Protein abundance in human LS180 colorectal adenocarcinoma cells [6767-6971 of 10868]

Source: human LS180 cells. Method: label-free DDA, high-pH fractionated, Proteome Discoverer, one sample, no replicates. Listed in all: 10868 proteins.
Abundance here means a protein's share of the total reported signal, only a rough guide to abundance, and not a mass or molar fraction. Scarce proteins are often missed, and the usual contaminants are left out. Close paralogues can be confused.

6767. EAPP; 5.6 ppm
6768. TLE1; 5.6 ppm
6769. TEAD1; 5.6 ppm
6770. PHF12; 5.6 ppm
6771. IFT22; 5.6 ppm
6772. MBIP; 5.6 ppm
6773. SS18L1; 5.6 ppm
6774. KLHL12; 5.6 ppm
6775. GNG10; 5.5 ppm
6776. ING4; 5.5 ppm
6777. CTTNBP2; 5.5 ppm
6778. ZBTB33; 5.5 ppm
6779. RBM41; 5.5 ppm
6780. MARCHF7; 5.5 ppm
6781. ZNF485; 5.5 ppm
6782. SLC37A4; 5.5 ppm
6783. WASHC2A; 5.5 ppm
6784. RASSF8; 5.5 ppm
6785. AGGF1; 5.5 ppm
6786. RRAGA; 5.5 ppm
6787. INAVA; 5.5 ppm
6788. TSTD2; 5.5 ppm
6789. ATP9B; 5.5 ppm
6790. KLK11; 5.5 ppm
6791. NCOA3; 5.5 ppm
6792. NXN; 5.5 ppm
6793. SLC35B3; 5.5 ppm
6794. PEG10; 5.5 ppm
6795. FADS1; 5.5 ppm
6796. CENPH; 5.5 ppm
6797. NID1; 5.5 ppm
6798. CENPO; 5.5 ppm
6799. TAF11; 5.5 ppm
6800. CDC42EP5; 5.5 ppm
6801. TUFT1; 5.5 ppm
6802. RETREG2; 5.5 ppm
6803. ALKBH1; 5.5 ppm
6804. HELB; 5.5 ppm
6805. IGSF8; 5.5 ppm
6806. TPST1; 5.5 ppm
6807. GLYCTK; 5.5 ppm
6808. PTCD2; 5.5 ppm
6809. PLEKHO2; 5.5 ppm
6810. ANKRD16; 5.5 ppm
6811. ZFAND6; 5.5 ppm
6812. MAP3K1; 5.5 ppm
6813. NTAN1; 5.5 ppm
6814. RNF135; 5.5 ppm
6815. NUDT18; 5.5 ppm
6816. TERF1; 5.5 ppm
6817. PEDS1; 5.5 ppm
6818. ZNF672; 5.5 ppm
6819. SPC24; 5.4 ppm
6820. TMEM115; 5.4 ppm
6821. CGREF1; 5.4 ppm
6822. RFFL; 5.4 ppm
6823. KBTBD4; 5.4 ppm
6824. GPATCH2; 5.4 ppm
6825. POLR1H; 5.4 ppm
6826. CEACAM1; 5.4 ppm
6827. C6orf89; 5.4 ppm
6828. ORC6; 5.4 ppm
6829. CRIM1; 5.4 ppm
6830. FBXO2; 5.4 ppm
6831. IFT81; 5.4 ppm
6832. RIN2; 5.4 ppm
6833. CDCA5; 5.4 ppm
6834. ACYP2; 5.4 ppm
6835. NCOA6; 5.4 ppm
6836. SHPRH; 5.4 ppm
6837. MBOAT2; 5.4 ppm
6838. SGTB; 5.4 ppm
6839. STK11; 5.4 ppm
6840. GZF1; 5.4 ppm
6841. KLF4; 5.4 ppm
6842. CCNL2; 5.4 ppm
6843. NIPA1; 5.4 ppm
6844. SSH1; 5.4 ppm
6845. LRRC8C; 5.4 ppm
6846. ALPP; 5.4 ppm
6847. ENTPD6; 5.4 ppm
6848. FMNL3; 5.3 ppm
6849. RNASEH1; 5.3 ppm
6850. SYDE1; 5.3 ppm
6851. COMTD1; 5.3 ppm
6852. HIKESHI; 5.3 ppm
6853. RGL2; 5.3 ppm
6854. RCOR3; 5.3 ppm
6855. LAMTOR4; 5.3 ppm
6856. MYSM1; 5.3 ppm
6857. NRAS; 5.3 ppm
6858. PLEKHA4; 5.3 ppm
6859. CCDC85C; 5.3 ppm
6860. MTERF1; 5.3 ppm
6861. RAP2C; 5.3 ppm
6862. PTS; 5.3 ppm
6863. SARDH; 5.3 ppm
6864. MZT2B; 5.3 ppm
6865. DDX12P; 5.3 ppm
6866. TBCEL; 5.3 ppm
6867. CYB5R2; 5.3 ppm
6868. R3HCC1L; 5.3 ppm
6869. STX16; 5.3 ppm
6870. SIRT7; 5.3 ppm
6871. EPN3; 5.3 ppm
6872. ZNF608; 5.3 ppm
6873. PROX1; 5.3 ppm
6874. GFOD2; 5.3 ppm
6875. TSNARE1; 5.3 ppm
6876. FKBPL; 5.3 ppm
6877. MYRIP; 5.3 ppm
6878. TPRG1L; 5.2 ppm
6879. KIAA0930; 5.2 ppm
6880. ZNF121; 5.2 ppm
6881. HOXA13; 5.2 ppm
6882. ZFP36L1; 5.2 ppm
6883. ZNF503; 5.2 ppm
6884. ASDURF; 5.2 ppm
6885. FANCA; 5.2 ppm
6886. PREX1; 5.2 ppm
6887. DONSON; 5.2 ppm
6888. SNX16; 5.2 ppm
6889. TBC1D20; 5.2 ppm
6890. IRF8; 5.2 ppm
6891. RHOB; 5.2 ppm
6892. NKIRAS2; 5.2 ppm
6893. BPGM; 5.2 ppm
6894. RAPGEF2; 5.2 ppm
6895. PPCDC; 5.2 ppm
6896. ZNF146; 5.2 ppm
6897. ANO9; 5.2 ppm
6898. WASHC3; 5.2 ppm
6899. EXTL3; 5.2 ppm
6900. ATF2; 5.2 ppm
6901. FPGS; 5.2 ppm
6902. ABHD17B; 5.2 ppm
6903. STARD3; 5.2 ppm
6904. SNX11; 5.2 ppm
6905. INPP5A; 5.2 ppm
6906. SENP5; 5.2 ppm
6907. DOCK4; 5.2 ppm
6908. TIMP1; 5.2 ppm
6909. PCBD2; 5.2 ppm
6910. CNPY4; 5.1 ppm
6911. ARHGAP39; 5.1 ppm
6912. CRACD; 5.1 ppm
6913. FBXO42; 5.1 ppm
6914. FGD6; 5.1 ppm
6915. CPM; 5.1 ppm
6916. NXT1; 5.1 ppm
6917. FADS3; 5.1 ppm
6918. SLC17A5; 5.1 ppm
6919. WRAP73; 5.1 ppm
6920. TMEM263; 5.1 ppm
6921. TICAM1; 5.1 ppm
6922. ANPEP; 5.1 ppm
6923. CRADD; 5.1 ppm
6924. TBXAS1; 5.1 ppm
6925. LRATD1; 5.1 ppm
6926. YPEL5; 5.1 ppm
6927. RAB34; 5.1 ppm
6928. BRMS1L; 5.1 ppm
6929. FUNDC2; 5.1 ppm
6930. CYP4F2; 5.1 ppm
6931. PPP2R2D; 5.1 ppm
6932. TMPPE; 5.1 ppm
6933. PIMREG; 5.1 ppm
6934. THY1; 5.1 ppm
6935. ARSK; 5.1 ppm
6936. MAST3; 5.1 ppm
6937. RXRA; 5.1 ppm
6938. CTBS; 5.1 ppm
6939. TTC12; 5.1 ppm
6940. FBRSL1; 5.1 ppm
6941. ERICH5; 5 ppm
6942. ZBTB9; 5 ppm
6943. MAP4K2; 5 ppm
6944. C1orf43; 5 ppm
6945. AKTIP; 5 ppm
6946. BCLAF3; 5 ppm
6947. SLC35F2; 5 ppm
6948. NAF1; 5 ppm
6949. C7orf25; 5 ppm
6950. SMIM13; 5 ppm
6951. TMEM222; 5 ppm
6952. CUEDC2; 5 ppm
6953. IL17RA; 5 ppm
6954. MAST2; 5 ppm
6955. SLC39A11; 5 ppm
6956. CCHCR1; 5 ppm
6957. SLC38A7; 5 ppm
6958. PPTC7; 5 ppm
6959. CNOT6; 5 ppm
6960. RAD51C; 5 ppm
6961. IRF6; 5 ppm
6962. SEC22A; 5 ppm
6963. RLIM; 5 ppm
6964. FAN1; 5 ppm
6965. INTS15; 5 ppm
6966. E2F4; 5 ppm
6967. ZMAT3; 5 ppm
6968. DGUOK; 5 ppm
6969. MBNL2; 5 ppm
6970. PRKACB; 5 ppm
6971. RSPRY1; 5 ppm